Caecal metabolites in conventional mice 45 minutes after 15-minute restraint stress versus unstressed mice (negative mode)

Adult male conventional C57BL/6J mice were restrained for 15 minutes, returned to their home cage for 45 minutes and then culled. Their caecal contents were compared with those of unstressed mice that were handled and transported in the same way. Gut bacteria convert host bile acids into oxidized and secondary forms and break down plant compounds from the diet.

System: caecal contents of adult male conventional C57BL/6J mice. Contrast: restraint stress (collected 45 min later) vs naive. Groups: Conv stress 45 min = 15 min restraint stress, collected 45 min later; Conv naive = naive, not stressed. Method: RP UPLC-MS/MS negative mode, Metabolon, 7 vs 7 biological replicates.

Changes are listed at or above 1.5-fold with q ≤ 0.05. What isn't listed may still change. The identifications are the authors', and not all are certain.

Of 289 compounds tested, 12 were higher and 28 lower in “Conv stress 45 min” than in “Conv naive”.

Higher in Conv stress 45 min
- 7,12-Diketolithocholic acid | 4.9-fold, 7/7 agree, q=0.004
- 12-Dehydrocholic acid | 4.2-fold, 7/7 agree, q=0.01
- 7-Ketodeoxycholic acid | 3.7-fold, 7/7 agree, q=0.003
- Hyocholic acid | 3.2-fold, 7/7 agree, q=0.004
- alpha-Muricholic acid | 2.3-fold, 7/7 agree, q=0.02
- 3-Hydroxyhexadecanoic acid | 2.1-fold, 7/7 agree, q=0.02
- Lactobacillic acid | 2.1-fold, 7/7 agree, q=0.01
- FA 20:3 | 2.1-fold, 7/7 agree, q=0.02
- Deoxycholic acid | 2-fold, 6/7 agree, q=0.03
- beta-Muricholic acid | 1.7-fold, 7/7 agree, q=0.03
- 3-Dehydrodeoxycholic acid | 1.6-fold, 6/7 agree, q=0.03
- 5,6-Dihydrouridine | 1.6-fold, 7/7 agree, q=0.04

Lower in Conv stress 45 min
- Raffinose | 8-fold, 4/4 agree, q=0.005
- 3-(3-Hydroxyphenyl)propionic acid | 7.5-fold, 6/7 agree, q=0.009
- MG 18:2 | 7.5-fold, 6/7 agree, q=0.04
- Genistein | 4-fold, 7/7 agree, q=0.005
- Taurohyodeoxycholic acid | 3.6-fold, 3/3 agree, q=0.04
- DGMG 18:2 (tentative) | 3-fold, 5/5 agree, q=0.003
- Daidzein | 3-fold, 7/7 agree, q=0.02
- 3,4-Dihydroxybenzoic acid | 2.8-fold, 4/4 agree, q=0.01
- Ferulic acid | 2.8-fold, 7/7 agree, q=0.003
- Dihydroferulic acid | 2.7-fold, 7/7 agree, q=0.005
- MGMG 18:2 (tentative) | 2.5-fold, 7/7 agree, q=0.003
- 3-(4-Hydroxyphenyl)propionic acid | 2.4-fold, 7/7 agree, q=0.02
- 4-Hydroxybenzoic acid | 2.2-fold, 7/7 agree, q=0.03
- 3-Phenylpropanoic acid | 2.2-fold, 7/7 agree, q=0.005
- Sinapic acid | 2.1-fold, 7/7 agree, q=0.004
- FA 18:3 | 2-fold, 7/7 agree, q=0.02
- Digalactosylglycerol (tentative) | 1.9-fold, 7/7 agree, q=0.02
- Octadecanedioic acid | 1.9-fold, 7/7 agree, q=0.005
- 2-Hydroxy-3-methylvaleric acid | 1.9-fold, 7/7 agree, q=0.009
- Indolepropionic acid | 1.9-fold, 7/7 agree, q=0.02
- LPI 16:0 | 1.9-fold, 7/7 agree, q=0.04
- Butyric acid or Isobutyric acid | 1.8-fold, 7/7 agree, q=0.005
- Syringic acid | 1.7-fold, 7/7 agree, q=0.04
- 9,10-DiHOME | 1.7-fold, 7/7 agree, q=0.02
- 12,13-DiHOME | 1.7-fold, 7/7 agree, q=0.02
- Linoleoyl ethanolamide | 1.7-fold, 7/7 agree, q=0.04
- 13-HODE or 9-HODE | 1.6-fold, 7/7 agree, q=0.04

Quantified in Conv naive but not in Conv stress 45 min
- LPI 18:2 (tentative) | 6/7 replicates

Several oxidized and secondary bile acids rise, including 7,12-diketolithocholic, 12-dehydrocholic, 7-ketodeoxycholic and deoxycholic acid. Plant-derived compounds fall, among them raffinose, genistein, daidzein and phenolic acids such as ferulic, sinapic and syringic acid. Stress can change feeding and gut transit, which could contribute to the lower dietary compounds.